## zetaCOP Coatomer subunit zeta, Drosophila melanogaster

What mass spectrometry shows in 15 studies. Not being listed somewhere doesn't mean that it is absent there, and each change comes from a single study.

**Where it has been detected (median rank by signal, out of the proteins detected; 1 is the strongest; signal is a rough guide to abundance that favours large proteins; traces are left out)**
prepupa  rank 650 of 6900 (1 study)
larva  rank 980 of 5100 (2 studies, 510 to 1500)
midgut  rank 720 of 2400 (1 study)
S2 cells (Drosophila melanogaster with Cricket paralysis virus)  rank 780 of 1400 (1 study)
male accessory gland  rank 820 of 1500 (1 study)
S2 cells  rank 810 of 1400 (1 study)
S2R+ cells  rank 1600 of 4200 (1 study)
female reproductive tract  rank 1000 of 1700 (1 study)
testis  rank 2000 of 5700 (1 study)
whole body  rank 2000 of 4900 (2 studies, 1800 to 2300)
head  rank 3300 of 5800 (2 studies, 2900 to 3700)

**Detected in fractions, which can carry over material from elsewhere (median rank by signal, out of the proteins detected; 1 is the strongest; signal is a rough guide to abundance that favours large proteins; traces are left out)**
L2-4 cells, soluble nuclear extract  rank 740 of 3800 (1 study)
L2-4 cells, membranes  rank 850 of 3900 (1 study)
L2-4 cells, final pellet  rank 790 of 3300 (1 study)
S2 cells, lipid droplets  rank 900 of 4100 (1 study)

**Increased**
salm knockdown vs wild type — indirect flight muscles of adult Drosophila melanogaster — 1.6-fold (n=2)

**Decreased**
POLγ exonuclease-deficient mtDNA mutator vs tamas wild-type control — fat body of third instar Drosophila melanogaster larvae — 1.6-fold (n=4)

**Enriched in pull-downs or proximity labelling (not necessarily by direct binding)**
cytosolic V5-TurboID vs lacZ without TurboID — NeutrAvidin pull-downs of biotinylated proteins from fat body of Drosophila melanogaster larvae 6 h after wing imaginal disc ablation — 18-fold (n=3)
cytosolic V5-TurboID vs lacZ without TurboID — NeutrAvidin pull-downs of biotinylated proteins from fat body of Drosophila melanogaster larvae 0 h after wing imaginal disc ablation — 20-fold (n=3)
cytosolic V5-TurboID vs lacZ without TurboID — NeutrAvidin pull-downs of biotinylated proteins from fat body of non-ablated Drosophila melanogaster larvae, sampled at the 0 h time point — 16-fold (n=3)
meta-loop anchor L34_A39 DNA vs control DNA pull-down — DNA pull-downs of in vitro assembled chromatin from Drosophila melanogaster embryo extract incubated with adult head nuclear extract — 2.3-fold (n=3)